CLDN23 – Claudin-23, Homo sapiens

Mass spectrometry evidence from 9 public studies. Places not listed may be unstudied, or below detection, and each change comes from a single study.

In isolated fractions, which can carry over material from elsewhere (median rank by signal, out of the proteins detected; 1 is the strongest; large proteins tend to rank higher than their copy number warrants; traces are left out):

  amniotic fluid, extracellular vesicles; rank 560 of 3400 (1 study)
  A549 cells, early endosomes (Homo sapiens with Influenza A virus); rank 2100 of 7400 (1 study)

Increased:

  gefitinib-resistant HCC827/GR vs parental HCC827, in human HCC827 lung adenocarcinoma cells: quantified only in GR resistant (n=3)
  day 2 vs day 0 of neuronal differentiation, in H9 human embryonic stem cells differentiating into induced neurons by NGN2 induction: 1.4× (n=2)
  day 4 vs day 0 of neuronal differentiation, in H9 human embryonic stem cells differentiating into induced neurons by NGN2 induction: 1.4× (n=2)
  M1 polarization (LPS + IFN-gamma) vs M2 polarization (IL-4 + IL-13), in in vitro polarized macrophages derived from blood monocytes of healthy donors: quantified only in M1 macrophages (n=3)

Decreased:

  10 mM FAC with copper vs untreated, in human Huh7 hepatoma cells: 1.7× (n=4)
  10 mM FAC with copper vs 10 mM FAC alone, in human Huh7 hepatoma cells: 2.2× (n=4)
  passage 0 vs day 17 of differentiation, in human induced pluripotent stem cells differentiated into keratinocytes in culture: 3.2× (n=5)
  squamous cell carcinoma vs adenocarcinoma, in early-stage non-small cell lung cancer tumours: 1.6× (n=32)
  large cell neuroendocrine carcinoma vs adenocarcinoma, in early-stage non-small cell lung cancer tumours: 1.6× (n=10)

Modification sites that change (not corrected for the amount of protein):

  Y223 phosphotyrosine (Q96B33): ETC-159 (56 h) vs vehicle, in orthotopic xenograft tumours of human HPAF-II pancreatic cancer cells in NSG mice: quantified only in vehicle (n=5)